# Proteome of whole young adult Caenorhabditis elegans hermaphrodites, untreated (1 to 309 of 4329)

Whole young adult wild-type C. elegans worms were collected untreated, at the start of a metformin treatment experiment, and their proteins were measured by data-independent acquisition mass spectrometry. Metformin, a type 2 diabetes drug, extends worm life span when given from young adulthood.

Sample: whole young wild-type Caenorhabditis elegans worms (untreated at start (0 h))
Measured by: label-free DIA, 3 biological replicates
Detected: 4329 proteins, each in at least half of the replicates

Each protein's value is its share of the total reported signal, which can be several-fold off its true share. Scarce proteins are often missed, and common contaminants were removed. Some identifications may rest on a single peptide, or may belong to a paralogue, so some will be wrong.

act-1/act-3 (Actin-1) [P0DM41]: 2.4%; eef-1A.1 (Elongation factor 1-alpha) [P53013]: 2.1%; far-2 (Fatty-acid and retinol-binding protein 2) [P34383]: 1.2%; ahcy-1 (Adenosylhomocysteinase) [P27604]: 1.1%; vit-4 (Vitellogenin-4) [P18947]: 1.1%; atp-1 (ATP synthase subunit alpha, mitochondrial) [Q9XXK1]: 0.89%; rplp-1 (Large ribosomal subunit protein P1) [P91913]: 0.75%; unc-54 (Myosin-4) [P02566]: 0.71%; tct-1 (Translationally-controlled tumor protein homolog) [Q93573]: 0.67%; atp-2 (ATP synthase subunit beta, mitochondrial) [P46561]: 0.59%; mlc-3 (Myosin, essential light chain) [P53014]: 0.59%; rps-19 (Small ribosomal subunit protein eS19) [O18650]: 0.58%; F46H5.3 (Probable arginine kinase F46H5.3) [Q10454]: 0.58%; vit-2 (Vitellogenin-2) [P05690]: 0.58%; rps-28 (Small ribosomal subunit protein eS28) [Q95Y04]: 0.57%; vit-5 (Vitellogenin-5) [P06125]: 0.56%; lev-11 (Tropomyosin isoforms a/b/d/f) [Q22866]: 0.54%; prdx-2 (Peroxiredoxin prdx-2) [A0A0K3AUJ9]: 0.53%; hsp-1 (Heat shock protein hsp-1) [P09446]: 0.53%; ant-1.1 (ADP/ATP translocase) [O45865]: 0.51%; eef-2 (Elongation factor 2) [P29691]: 0.5%; hsp-90 (Heat shock protein 90) [Q18688]: 0.5%.
act-5 (Actin) [O45815]: 0.49%; cyn-7 (Peptidyl-prolyl cis-trans isomerase 7) [P52015]: 0.47%; msp-19/msp-33/msp-55/… (Major sperm protein 19/31/40/45/50/51/53/59/61/65/81/113/142) [P53017]: 0.46%; rplp-0 (Large ribosomal subunit protein uL10) [Q93572]: 0.46%; gpd-2 (Glyceraldehyde-3-phosphate dehydrogenase 2) [P17329]: 0.45%; rplp-2.1 (Large ribosomal subunit protein P2) [O01504]: 0.45%; srlf-1 (SXP/RAL-2 family protein Ani s 5-like cation-binding domain-containing protein) [Q17698]: 0.44%; far-1 (Fatty-acid and retinol-binding protein 1) [P34382]: 0.44%; pmt-2 (Phosphoethanolamine N-methyltransferase 2) [Q22993]: 0.44%; eef-1B.2 (Probable elongation factor 1-beta/1-delta 2) [Q9U2H9]: 0.42%; mdh-2 (Malate dehydrogenase, mitochondrial) [O02640]: 0.4%; unc-15 (Paramyosin) [P10567]: 0.4%; rbm-3.2 (RRM domain-containing protein) [O45713]: 0.39%; ndk-1 (Nucleoside diphosphate kinase) [Q93576]: 0.39%; dct-16 (DAF-16/FOXO Controlled, germline Tumor affecting) [Q9XX57]: 0.38%; hsp-3 (Heat shock 70 kDa protein C) [P27420]: 0.38%; cpn-3 (Calponin-homology (CH) domain-containing protein) [O01542]: 0.38%; rps-3A (Small ribosomal subunit protein eS1) [P48154]: 0.37%; alh-8 (Probable methylmalonate-semialdehyde/malonate-semialdehyde dehydrogenase [acylating], mitochondrial) [P52713]: 0.37%; rps-20 (Small ribosomal subunit protein uS10) [Q8WQA8]: 0.37%; gpd-1 (Glyceraldehyde-3-phosphate dehydrogenase 1) [P04970]: 0.35%; rpl-22 (Large ribosomal subunit protein eL22) [P52819]: 0.35%.
vit-6 (Vitellogenin-6) [P18948]: 0.35%; CELE_F44E5.4 (Heat shock protein 70) [G5ECU5]: 0.35%; rps-17 (Small ribosomal subunit protein eS17) [O01692]: 0.35%; rps-21 (Small ribosomal subunit protein eS21) [P49197]: 0.34%; unc-87 (Protein unc-87) [P37806]: 0.34%; vit-3 (Vitellogenin-3) [Q9N4J2]: 0.34%; par-5 (14-3-3-like protein 1) [P41932]: 0.34%; ech-6 (Probable enoyl-CoA hydratase, mitochondrial) [P34559]: 0.33%; rack-1 (Small ribosomal subunit protein RACK1) [Q21215]: 0.32%; rps-12 (Small ribosomal subunit protein eS12) [P49196]: 0.31%; rps-4 (Small ribosomal subunit protein eS4) [Q9N3X2]: 0.31%; cyc-2.1 (Cytochrome c 2.1) [P19974]: 0.31%; ant-1.2 (ADP/ATP translocase) [O01813]: 0.31%; vdac-1 (Probable voltage-dependent anion-selective channel) [Q21752]: 0.3%; lbp-6 (Fatty acid-binding protein homolog 6) [O01812]: 0.28%; gdh-1 (Glutamate dehydrogenase) [Q23621]: 0.28%; rps-9 (Small ribosomal subunit protein uS4) [Q20228]: 0.28%; unc-27 (Troponin I 2) [Q9GYF1]: 0.28%; mlc-1 (Myosin regulatory light chain 1) [P19625]: 0.28%; lec-6 (Galectin) [Q9N384]: 0.27%; atp-5 (ATP synthase subunit d, mitochondrial) [Q17763]: 0.27%; tba-1 (Tubulin alpha chain) [H2L2E8]: 0.27%.
rps-18 (Small ribosomal subunit protein uS13) [O18240]: 0.26%; rpl-18 (Large ribosomal subunit protein eL18) [O45946]: 0.26%; rpl-27a (Large ribosomal subunit protein uL15) [Q9BKU5]: 0.26%; clik-1 (Calponin-like protein OV9M) [Q23050]: 0.26%; pck-1 (Phosphoenolpyruvate carboxykinase [GTP]) [O44906]: 0.26%; rpl-6 (Large ribosomal subunit protein eL6) [P47991]: 0.25%; hsp-60 (Chaperonin homolog Hsp-60, mitochondrial) [P50140]: 0.25%; rpl-5 (Large ribosomal subunit protein uL18) [P49405]: 0.24%; tnt-2 (Troponin T) [Q7Z072]: 0.24%; rpl-7A (Large ribosomal subunit protein eL8) [Q966C6]: 0.24%; rps-10 (Plectin/eS10 N-terminal domain-containing protein) [O01869]: 0.24%; tbb-2 (Tubulin beta-2 chain) [P52275]: 0.24%; adk-1 (Adenosine kinase) [Q93934]: 0.23%; F58F12.1 (ATP synthase subunit delta, mitochondrial) [Q09544]: 0.23%; vha-8 (V-type proton ATPase subunit E) [Q95X44]: 0.23%; crt-1 (Calreticulin) [P27798]: 0.23%; nap-1 (Nucleosome assembly protein 1-like 1) [Q19007]: 0.23%; rps-14 (Small ribosomal subunit protein uS11) [P48150]: 0.22%; mai-2 (ATPase inhibitor mai-2, mitochondrial) [O44441]: 0.22%; icd-1 (Transcription factor BTF3 homolog) [Q18885]: 0.22%; aldo-2 (Fructose-bisphosphate aldolase 2) [P46563]: 0.22%; lbp-9 (Cytosolic fatty-acid binding proteins domain-containing protein) [Q3LFN1]: 0.22%.
rpl-7 (Large ribosomal subunit protein uL30) [O01802]: 0.22%; rps-25 (Small ribosomal subunit protein eS25) [P52821]: 0.22%; rpl-36 (Large ribosomal subunit protein eL36) [P49181]: 0.21%; ubq-1/ubq-2 (Polyubiquitin-A) [P0CG71]: 0.21%; rpl-14 (Large ribosomal subunit protein eL14) [Q9XVE9]: 0.21%; pdi-2 (Protein disulfide-isomerase 2) [Q17770]: 0.21%; rps-15a (Ribosomal Protein, Small subunit) [O17218]: 0.21%; his-11/his-41/his-48/… (Histone H2B 1) [P04255]: 0.2%; rps-0 (Small ribosomal subunit protein uS2) [P46769]: 0.2%; CELE_Y22D7AL.10 (10 kDa heat shock protein, mitochondrial) [Q965Q1]: 0.2%; rpl-9 (Large ribosomal subunit protein uL6) [Q95Y90]: 0.2%; snu-13 (Small nuclear ribonucleoprotein associated homolog 13) [Q21568]: 0.2%; mup-2 (Troponin T) [Q27371]: 0.2%; rpl-19 (Large ribosomal subunit protein eL19) [O02639]: 0.2%; rplp-2.2 (Large ribosomal subunit protein P2) [Q9U1X9]: 0.2%; cts-1 (Probable citrate synthase, mitochondrial) [P34575]: 0.2%; rpl-21 (Large ribosomal subunit protein eL21) [P34334]: 0.19%; atp-4 (ATP synthase-coupling factor 6, mitochondrial) [O16517]: 0.19%; sams-3 (Probable S-adenosylmethionine synthase 3) [P50305]: 0.19%; rps-16 (Small ribosomal subunit protein uS9) [Q22054]: 0.19%; vha-12 (V-type proton ATPase subunit B 1) [Q19626]: 0.19%; enol-1 (Enolase) [Q27527]: 0.19%.
dim-1 (Disorganized muscle protein 1) [Q18066]: 0.19%; rps-7 (Small ribosomal subunit protein eS7) [Q23312]: 0.19%; rpl-38 (Large ribosomal subunit protein eL38) [O17570]: 0.19%; myo-3 (Myosin-3) [P12844]: 0.18%; rpl-23 (Large ribosomal subunit protein uL14) [P48158]: 0.18%; ucr-1 (Cytochrome b-c1 complex subunit 1, mitochondrial) [P98080]: 0.18%; col-178 (Nematode cuticle collagen N-terminal domain-containing protein) [O17641]: 0.18%; eef-1G (Probable elongation factor 1-gamma) [P54412]: 0.18%; col-8 (Cuticle collagen 8) [P18833]: 0.18%; F01G4.6 (Phosphate carrier protein, mitochondrial) [P40614]: 0.18%; rps-2 (Small ribosomal subunit protein uS5) [P51403]: 0.18%; htz-1 (Histone H2A.V) [Q27511]: 0.18%; mdh-1 (Malate dehydrogenase, cytoplasmic) [Q9UAV5]: 0.18%; rps-27 (Small ribosomal subunit protein eS27) [Q9TXP0]: 0.17%; rpl-23A.2 (Large ribosomal subunit protein uL23B) [Q20647]: 0.17%; idh-1 (Isocitrate dehydrogenase [NADP]) [H9G2T4]: 0.17%; msd-2 (MSP domain-containing protein) [G5EEJ7]: 0.17%; rps-8 (Small ribosomal subunit protein eS8) [P48156]: 0.17%; iff-2 (Eukaryotic translation initiation factor 5A-2) [Q20751]: 0.17%; rpl-8 (Large ribosomal subunit protein uL2) [Q9XVF7]: 0.17%; mel-32 (Serine hydroxymethyltransferase) [P50432]: 0.16%; rpl-30 (Large ribosomal subunit protein eL30) [I2HAJ2]: 0.16%.
vha-13 (V-type proton ATPase catalytic subunit A) [Q9XW92]: 0.16%; acbp-1 (Acyl-CoA-binding protein homolog 1) [O01805]: 0.16%; rpl-4 (Large ribosomal subunit protein uL4) [O02056]: 0.16%; vig-1 (Hyaluronan/mRNA-binding protein domain-containing protein) [H2KYR1]: 0.16%; pdi-1 (Protein disulfide-isomerase 1) [Q17967]: 0.16%; icd-2 (Nascent polypeptide-associated complex subunit alpha) [Q86S66]: 0.15%; prdx-3 (Probable peroxiredoxin prdx-3) [Q21824]: 0.15%; sip-1 (Stress-induced protein 1) [Q20363]: 0.15%; rpl-10a (Large ribosomal subunit protein uL1) [Q9N4I4]: 0.15%; tkt-1 (transketolase) [O17759]: 0.15%; rps-3 (Small ribosomal subunit protein uS3) [P48152]: 0.15%; rps-6 (Small ribosomal subunit protein eS6) [Q9NEN6]: 0.15%; lbp-1 (Fatty acid-binding protein homolog 1) [Q20223]: 0.14%; CELE_M05B5.1 (Tyrosine-protein phosphatase domain-containing protein) [Q21514]: 0.14%; acdh-1 (Short/branched chain specific acyl-CoA dehydrogenase, mitochondrial) [H2KZG6]: 0.14%; lec-1 (Galectin) [O45904]: 0.14%; fkb-2 (peptidylprolyl isomerase) [Q9U2Q8]: 0.14%; rpl-10L (Large ribosomal subunit protein uL16) [Q09533]: 0.14%; rpl-35 (Large ribosomal subunit protein uL29) [P34662]: 0.14%; gta-1 (Probable 4-aminobutyrate aminotransferase, mitochondrial) [Q21217]: 0.14%; asp-1 (Aspartic protease 1) [G5EEI4]: 0.14%; rpl-13 (Large ribosomal subunit protein eL13) [P91128]: 0.14%.
cey-2 (CSD domain-containing protein) [P91306]: 0.13%; rps-15 (Small ribosomal subunit protein uS19) [Q9XVP0]: 0.13%; aco-2 (Probable aconitate hydratase, mitochondrial) [P34455]: 0.13%; cyn-5 (Peptidyl-prolyl cis-trans isomerase 5) [P52013]: 0.13%; his-1 (Histone H4) [P62784]: 0.13%; hsp-6 (Heat shock protein hsp-6) [P11141]: 0.13%; C07D8.6 (NADP-dependent oxidoreductase domain-containing protein) [P91020]: 0.13%; sams-1 (Probable S-adenosylmethionine synthase 1) [O17680]: 0.13%; his-3 (Histone H2A) [P09588]: 0.13%; rpl-28 (Large ribosomal subunit protein eL28) [Q21930]: 0.13%; pes-9 (Peptidase M20 dimerisation domain-containing protein) [O18000]: 0.13%; rpl-27 (Large ribosomal subunit protein eL27) [P91914]: 0.12%; ctsa-1.1 (Serine carboxypeptidase ctsa-1.1) [P52717]: 0.12%; CELE_Y69A2AR.18 (F-ATPase gamma subunit) [Q95XJ0]: 0.12%; rpl-17 (Large ribosomal subunit protein uL22) [Q9BL19]: 0.12%; rpl-18A (Large ribosomal subunit protein eL20) [O44480]: 0.12%; cmd-1 (Calmodulin) [O16305]: 0.12%; spe-5 (V-type proton ATPase subunit B 2) [Q9N5A0]: 0.12%; iff-1 (Eukaryotic translation initiation factor 5A-1) [P34563]: 0.12%; ttr-16 (Transthyretin-like protein 16) [P55955]: 0.12%; rps-24 (Small ribosomal subunit protein eS24) [Q1XFY9]: 0.12%; pdi-3 (Protein disulfide-isomerase) [G5ED07]: 0.12%.
pat-10 (EF-hand domain-containing protein) [G5EF37]: 0.12%; trap-1 (Translocon-associated protein subunit alpha) [Q95XT5]: 0.12%; perm-4 (PERMeable eggshell) [O44144]: 0.12%; myo-5 (MYOsin heavy chain structural genes) [Q21000]: 0.12%; ran-1 (GTP-binding nuclear protein ran-1) [O17915]: 0.12%; car-1 (Protein LSM14 homolog car-1) [Q9XW17]: 0.12%; pck-2 (Phosphoenolpyruvate carboxykinase [GTP]) [O02286]: 0.12%; pfn-1 (Profilin-1) [Q9XW16]: 0.12%; rpl-24 (Large ribosomal subunit protein eL24) [O01868]: 0.12%; alh-1 (Aldehyde dehydrogenase domain-containing protein) [Q20780]: 0.12%; rpl-12 (Large ribosomal subunit protein uL11) [P61866]: 0.12%; CELE_T13F3.6 (T20D4.11-like domain-containing protein) [O18089]: 0.12%; cgh-1 (ATP-dependent RNA helicase cgh-1) [Q95YF3]: 0.11%; rps-13 (Small ribosomal subunit protein uS15) [P51404]: 0.11%; sqd-1 (RRM domain-containing protein) [Q8MXR6]: 0.11%; CELE_R06C1.4 (RRM domain-containing protein) [O62337]: 0.11%; cdc-48.1 (Transitional endoplasmic reticulum ATPase homolog 1) [P54811]: 0.11%; pud-2.1 (Up-regulated in Daf-2 domain-containing protein) [G5EBF3]: 0.11%; lec-2 (32 kDa GBP) [Q20684]: 0.11%; ifb-1 (Intermediate filament protein ifb-1) [Q19289]: 0.11%; vgln-1 (K Homology domain-containing protein) [Q17832]: 0.11%; rpl-34 (Large ribosomal subunit protein eL34) [A3QMC5]: 0.11%.
acdh-3 (Short/branched chain specific acyl-CoA dehydrogenase, mitochondrial) [O44549]: 0.11%; dct-18 (DAF-16/FOXO Controlled, germline Tumor affecting) [O62277]: 0.11%; rps-11 (Small ribosomal subunit protein uS17) [Q20206]: 0.11%; CELE_ZC247.1 (63 kDa sperm flagellar membrane protein) [G5EBP5]: 0.11%; ftt-2 (14-3-3-like protein 2) [Q20655]: 0.11%; kdp-1 (KASH (Klarsicht/ANC-1/Syne Homology) Domain Protein) [Q95PZ1]: 0.11%; CELE_W08E12.7 (Peptidase M24 domain-containing protein) [Q9N5B3]: 0.11%; CELE_F18C5.10 (Uncharacterized protein) [Q8MQ73]: 0.11%; gln-3 (Glutamine synthetase) [Q9U307]: 0.1%; rpl-11.1 (Large ribosomal subunit protein uL5A) [Q94300]: 0.1%; tsn-1 (Staphylococcal nuclease domain-containing protein 1) [Q19328]: 0.1%; nasp-2 (Tetratricopeptide SHNi-TPR domain-containing protein) [O17687]: 0.1%; sod-1 (Superoxide dismutase [Cu-Zn]) [P34697]: 0.1%; rpl-15 (Large ribosomal subunit protein eL15) [P91374]: 0.1%; gfi-1 (ET module) [Q94246]: 0.1%; CELE_T02G5.7 (Acetyl-CoA C-acetyltransferase) [Q22101]: 0.1%; cpl-1 (Cathepsin L-like) [O45734]: 0.1%; atp-3 (Oligomycin sensitivity conferral protein) [P91283]: 0.1%; vit-1 (Vitellogenin-1) [P55155]: 0.1%; rpl-3 (Large ribosomal subunit protein uL3) [P50880]: 0.1%; idha-1 (Probable isocitrate dehydrogenase [NAD] subunit alpha, mitochondrial) [Q93714]: 0.1%; rps-23 (Small ribosomal subunit protein uS12) [Q19877]: 0.099%.
rps-5 (Small ribosomal subunit protein uS7) [P49041]: 0.098%; alh-9 (Putative aldehyde dehydrogenase family 7 member A1 homolog) [P46562]: 0.097%; tba-2 (Tubulin alpha-2 chain) [P34690]: 0.097%; ftn-2 (Ferritin) [Q9TYS3]: 0.096%; col-140 (Nematode cuticle collagen N-terminal domain-containing protein) [Q19813]: 0.095%; CELE_T02H6.11 (Cytochrome b-c1 complex subunit 7) [Q9N5E4]: 0.094%; rpl-31 (Large ribosomal subunit protein eL31) [Q9U332]: 0.093%; anc-1 (Nuclear anchorage protein 1) [Q9N4M4]: 0.093%; CELE_F32H5.3 (FMRF-Like Peptide) [O62210]: 0.092%; ard-1 (3-hydroxyacyl-CoA dehydrogenase type-2) [Q19102]: 0.092%; ketn-1 (Kettin homolog) [V6CLP5]: 0.092%; eef-1B.1 (Probable elongation factor 1-beta/1-delta 1) [P34460]: 0.092%; pyk-1 (Pyruvate kinase) [O17836]: 0.092%; rpl-26 (Large ribosomal subunit protein uL24) [Q19869]: 0.091%; rps-26 (Small ribosomal subunit protein eS26) [O45499]: 0.091%; rpl-35A (Large ribosomal subunit protein eL33) [P49180]: 0.09%; sec-61.G (Protein transport protein Sec61 subunit gamma) [Q19967]: 0.089%; tba-6 (Tubulin alpha chain) [P91873]: 0.089%; pyp-1 (Inorganic pyrophosphatase 1) [Q18680]: 0.088%; enpl-1 (Endoplasmin homolog) [Q22235]: 0.088%; cox-6b (Cytochrome oxidase c subunit VIb) [Q9BL34]: 0.087%; cox-4 (Cytochrome c oxidase subunit 4) [Q9U329]: 0.087%.
rps-29 (Small ribosomal subunit protein uS14) [P90983]: 0.086%; tba-7 (Tubulin alpha chain) [O18154]: 0.086%; inf-1 (Eukaryotic initiation factor 4A) [P27639]: 0.086%; aldo-1 (Fructose-bisphosphate aldolase 1) [P54216]: 0.086%; lmn-1 (Lamin-1) [Q21443]: 0.086%; imb-3 (Importin N-terminal domain-containing protein) [Q9N5V3]: 0.086%; calu-1 (Reticulocalbin-3) [G5EBH7]: 0.085%; cox-6A (Cytochrome c oxidase subunit 6A, mitochondrial) [Q20779]: 0.085%; CELE_Y71F9AL.9 (CUE domain-containing protein) [Q9N4I3]: 0.085%; lea-1 (Plant Late Embryo Abundant (LEA) related) [H2FLK8]: 0.085%; pdhb-1 (Pyruvate dehydrogenase E1 component subunit beta, mitochondrial) [O44451]: 0.084%; vha-10 (Probable V-type proton ATPase subunit G) [P91303]: 0.083%; ret-1 (Reticulon-like protein) [Q23188]: 0.083%; CELE_T07C4.3 (ANK_REP_REGION domain-containing protein) [Q22290]: 0.082%; lap-2 (Putative aminopeptidase W07G4.4) [Q27245]: 0.081%; etfb-1 (Electron transfer flavoprotein subunit beta) [Q9TXI4]: 0.081%; C54D10.5 (G-protein coupled receptors family 1 profile domain-containing protein) [Q18828]: 0.081%; csq-1 (Calsequestrin) [Q20203]: 0.08%; ssp-9 (Sperm-specific class P protein 9/11) [Q23058]: 0.08%; acp-6 (Histidine phosphatase family protein) [Q9GUF2]: 0.079%; msra-1 (peptide-methionine (S)-S-oxide reductase) [O02089]: 0.079%; CELE_R04F11.2 (ATP synthase F(0) complex subunit e, mitochondrial) [Q21732]: 0.079%.
sec-61.b (Protein transport protein Sec61 subunit beta) [Q95XS2]: 0.078%; rpl-29 (60S ribosomal protein L29) [O45226]: 0.078%; fib-1 (rRNA 2'-O-methyltransferase fibrillarin) [Q22053]: 0.078%; hphd-1 (Hydroxyacid-oxoacid transhydrogenase, mitochondrial) [Q9U2M4]: 0.077%; rpl-32 (60S ribosomal protein L32) [Q22716]: 0.077%; F13B12.1 (IWS1-like protein) [Q19375]: 0.077%; asb-2 (ATP synthase F(0) complex subunit B2, mitochondrial) [Q19126]: 0.075%; glh-1 (ATP-dependent RNA helicase glh-1) [P34689]: 0.075%; pud-1.2 (Up-regulated in Daf-2 domain-containing protein) [G5EET8]: 0.075%; smo-1 (Small ubiquitin-related modifier) [P55853]: 0.074%; pygl-1 (Alpha-1,4 glucan phosphorylase) [Q9N5U1]: 0.074%; cyn-3 (Peptidyl-prolyl cis-trans isomerase 3) [P52011]: 0.074%; Y48A6B.3 (Putative H/ACA ribonucleoprotein complex subunit 2-like protein) [Q9XXD4]: 0.073%; rsp-3 (Probable splicing factor, arginine/serine-rich 3) [Q9NEW6]: 0.072%; his-74 (Histone H3.3-like type 2) [Q27532]: 0.072%; kat-1 (Acetyl-CoA acetyltransferase homolog, mitochondrial) [Q22100]: 0.071%; trap-4 (Translocon-associated protein subunit delta) [Q9U238]: 0.071%; dld-1 (Dihydrolipoyl dehydrogenase, mitochondrial) [O17953]: 0.07%; hprt-1 (Hypoxanthine phosphoribosyltransferase) [Q9NF11]: 0.07%; hach-1 (3-hydroxyisobutyryl-CoA hydrolase, mitochondrial) [Q19278]: 0.07%; npa-1 (Nematode polyprotein allergen related, post-translationnally cleaved, the diverse 14.5 kDa cleavage products bind lipids and retinol (164.6 kD) (Npa-1)) [G5EF32]: 0.07%; vha-2 [P34546]: 0.069%.
cox-5A (Cytochrome c oxidase subunit 5A, mitochondrial) [P55954]: 0.069%; C23G10.2 (RutC family protein C23G10.2) [Q10121]: 0.069%; fipr-21 (FIP (Fungus-Induced Protein) Related) [Q20277]: 0.069%; unc-22 (Twitchin) [Q23551]: 0.068%; pas-4 (Proteasome subunit alpha type-7) [Q95005]: 0.068%; pgk-1 (Probable phosphoglycerate kinase) [P91427]: 0.068%; far-6 (Fatty-acid and retinol-binding protein 1) [Q9XUB7]: 0.068%; nduv-2 (Probable NADH dehydrogenase [ubiquinone] flavoprotein 2, mitochondrial) [Q20719]: 0.067%; F27D4.1 (Probable electron transfer flavoprotein subunit alpha, mitochondrial) [Q93615]: 0.067%; CELE_T23E7.2 (Aggrecan core protein) [H2KZS2]: 0.067%; daf-41 (Co-chaperone protein daf-41) [Q23280]: 0.066%; cpr-6 (Cathepsin B-like cysteine proteinase 6) [P43510]: 0.066%; eat-6 (Sodium/potassium-transporting ATPase subunit alpha) [P90735]: 0.066%; sgo-1 (Shugoshin) [Q18412]: 0.066%; F37C4.5 (Protein F37C4.5) [O44400]: 0.066%; dlat-1 (Dihydrolipoyllysine-residue acetyltransferase component of pyruvate dehydrogenase complex, mitochondrial) [Q19749]: 0.066%; exc-15 (NADP-dependent oxidoreductase domain-containing protein) [Q22352]: 0.065%; asg-2 (Probable ATP synthase subunit g 2, mitochondrial) [Q18803]: 0.065%; aco-1 (Cytoplasmic aconitate hydratase) [Q23500]: 0.065%; ssb-1 (Lupus La protein) [O01806]: 0.065%; CELE_F02H6.3 (Dynein regulatory complex protein 10) [O62132]: 0.065%; chaf-2 (CAF1B/HIR1 beta-propeller domain-containing protein) [Q95XL8]: 0.065%.
cyn-1 (Peptidyl-prolyl cis-trans isomerase 1) [P52009]: 0.065%.

Actin, translation elongation factors, ribosomal proteins, muscle myosin and tropomyosin, and mitochondrial ATP synthase dominate, as expected for a young, growing adult. Major sperm proteins are detected, reflecting the sperm made by young hermaphrodites, and vitellogenins are already abundant.